**Dmac1 – Distal membrane-arm assembly complex protein 1, Mus musculus**

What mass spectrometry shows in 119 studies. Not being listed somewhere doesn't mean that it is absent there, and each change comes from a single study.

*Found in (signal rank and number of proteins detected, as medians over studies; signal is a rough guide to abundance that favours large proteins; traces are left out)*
• cardiomyocytes; no. 670 of 5500 (3 studies, 600 to 3700)
• quadriceps muscle; no. 670 of 3600 (2 studies, 310 to 1000)
• soleus muscle; no. 1000 of 5100 (2 studies, 680 to 1400)
• brown adipose tissue; no. 1300 of 6000 (5 studies, 1100 to 2600)
• left ventricle; no. 1200 of 4800 (3 studies, 720 to 1400)
• skeletal muscle fibers; no. 890 of 1800 (1 study)
• right ventricle; no. 1300 of 3500 (2 studies, 1200 to 1400)
• hematopoietic progenitor cells; no. 1900 of 6600 (1 study)
• heart; no. 2000 of 4800 (14 studies, middle half 1300 to 2600)
• adipose tissue; no. 2500 of 6500 (1 study)
• spinal cord macrophages; no. 2900 of 8400 (1 study)
• visceral adipose tissue; no. 3000 of 8700 (1 study)
• subcutaneous adipose tissue; no. 3000 of 8700 (1 study)
• heart left ventricle; no. 2400 of 5100 (2 studies, 2300 to 2500)
• liver; no. 2500 of 5300 (20 studies, middle half 2000 to 3100)
• gastrocnemius muscle; no. 2300 of 4100 (3 studies, 730 to 2300)
• hippocampal neurons; no. 3100 of 7300 (2 studies, 2700 to 3500)
• cultured microglia; no. 3100 of 7000 (1 study)
• kidney; no. 3000 of 6600 (9 studies, middle half 1900 to 4000)
• BV-2 cells; no. 3100 of 7100 (2 studies, 2600 to 3600)
• CD4+ T cells; no. 3300 of 7200 (4 studies, 1900 to 4700)
• brain; no. 3100 of 6200 (4 studies, 2600 to 5000)
• microglia; no. 3400 of 7200 (4 studies, 2200 to 5200)
• primary neurons; no. 3900 of 9200 (1 study)
• thoracic aorta; no. 3600 of 7900 (1 study)
• cortical neurons; no. 3200 of 6000 (1 study)
• pancreatic islets; no. 3900 of 8500 (2 studies, 3300 to 4400)
• gonadal white adipocytes; no. 3700 of 7600 (1 study)
• tenocytes; no. 3400 of 6200 (1 study)
• Hepa 1-6 cells; no. 3800 of 7800 (1 study)
• colon epithelial cells; no. 3000 of 4700 (1 study)
• stomach; no. 4000 of 7700 (1 study)
• diaphragm; no. 3600 of 6100 (1 study)
• CD8 T cells; no. 3900 of 6600 (3 studies, 3800 to 4300)
• cancer-associated fibroblasts; no. 3600 of 5500 (1 study)
• spleen; no. 4600 of 8600 (2 studies, 3500 to 5700)
• proximal colon; no. 3800 of 5900 (1 study)
• embryonic stem cells; no. 4200 of 7200 (3 studies, 4200 to 5000)
• retina; no. 4300 of 7300 (1 study)
• embryonic fibroblasts; no. 4400 of 7700 (5 studies, 3100 to 5400)
• distal colon; no. 3900 of 6000 (1 study)
• ileum; no. 4100 of 6100 (1 study)
• B cells; no. 4100 of 6000 (1 study)
• round spermatids; no. 4400 of 7000 (1 study)
• activated B cells; no. 4700 of 7800 (2 studies, 4000 to 5300)
• sciatic nerve; no. 4500 of 7100 (2 studies, 4400 to 4500)
• colon; no. 5200 of 9400 (2 studies, 5000 to 5400)
• T cells; no. 4600 of 7400 (1 study)
• testis; no. 4900 of 8400 (1 study)
• striatum; no. 5000 of 8300 (2 studies, 4100 to 5900)
• MH22a cells; no. 4400 of 6300 (1 study)
• ovary; no. 5100 of 7900 (1 study)
• dorsal root ganglion; no. 5400 of 8800 (2 studies, 5100 to 5800)
• brain endothelial cells; no. 4900 of 7200 (1 study)
• pancreas; no. 5300 of 7900 (1 study)
• anterior presomitic mesoderm; no. 5300 of 7800 (1 study)
• somites; no. 5400 of 7800 (1 study)
• thalamus; no. 6000 of 8800 (1 study)

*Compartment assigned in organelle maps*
• mitochondrion; liver

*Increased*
• muscle-specific Taz knockout vs wild type, both on high-fat control diet, in gastrocnemius muscle of adult male mice: 1.8-fold (n=5)
• COX10 knockout vs wild type, in gastrocnemius muscle of adult male mice: 2-fold (n=3)
• 4 weeks vs 1 week of age, in kidney of C57BL/6J mice: 2.3-fold (n=10)
• IMT vs vehicle, both on a high-fat diet, in liver tissue of adult male C57BL/6N mice on a high-fat diet: 1.7-fold (n=3)
• IMT vs vehicle, both on a chow diet, in ultrapure mitochondria isolated from liver of adult male C57BL/6N mice on a chow diet: 1.6-fold (n=3)
• IMT vs vehicle, both on a high-fat diet, in ultrapure mitochondria isolated from liver of adult male C57BL/6N mice on a high-fat diet: 1.6-fold (n=3)
• zygotene vs leptotene spermatocytes, in sorted male germ cells from mouse testis: 1.9-fold (n=3)
• early pachytene vs zygotene spermatocytes, in sorted male germ cells from mouse testis: 1.5-fold (n=3)
• cold (5 °C) vs thermoneutral (30 °C), 3 weeks, in subcutaneous white adipose tissue of male C57BL/6J mice: 2.3-fold (n=5)

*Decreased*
• activated vs naive, in primary B cells from mouse lymph nodes: quantified only in Naive (n=3)
• anti-CD40 (40 h) vs naive, in B cells purified from lymph nodes of adult C57BL/6 mice: quantified only in naive (n=3)
• germline Ucp1 knockout vs wild type, in brown adipose tissue of adult mice: 1.3-fold (n=8)
• heterozygous Chchd10 mutant knock-in vs wild type, in heart tissue of mice: 2-fold (n=4)
• Rbm20 P635L knock-in vs wild type, in NP-40 soluble fraction of left ventricles of 14-17 week old mice: 1.3-fold (n=6)
• Rbm20 R636Q knock-in vs wild type, in NP-40 soluble fraction of left ventricles of 14-17 week old mice: 1.8-fold (n=6)
• tirapazamine-resistant subline (kept in 5 µM tirapazamine) vs parental line, in mouse MH22a hepatoma cells: 1.5-fold (n=3)
• Pkp2 conditional knockout vs control, in right ventricle of mice: 1.6-fold (n=5)
• round spermatids vs late diplotene spermatocytes, in sorted male germ cells from mouse testis: 2.3-fold (n=3)

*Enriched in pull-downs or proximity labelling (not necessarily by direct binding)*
• PSD95 intrabody-TurboID vs control TurboID, AppNL-G-F mice, 1 month, in biotinylated proteins captured from hippocampal CA1 pyramidal neurons of mice: 2.3-fold (n=4)
• PSD95 intrabody-TurboID vs control TurboID, wild-type mice, 6 months, in biotinylated proteins captured from hippocampal CA1 pyramidal neurons of mice: 3.3-fold (n=4)
• PSD95 intrabody-TurboID vs control TurboID, AppNL-G-F mice, 6 months, in biotinylated proteins captured from hippocampal CA1 pyramidal neurons of mice: 2.6-fold (n=4)

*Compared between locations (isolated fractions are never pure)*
• brain capillary fraction vs whole brain lysate, in Mus musculus: 1.5-fold higher (n=4)
• dorsal spinal cord vs dorsal root ganglia, in Mus musculus: 1.7-fold higher (n=6)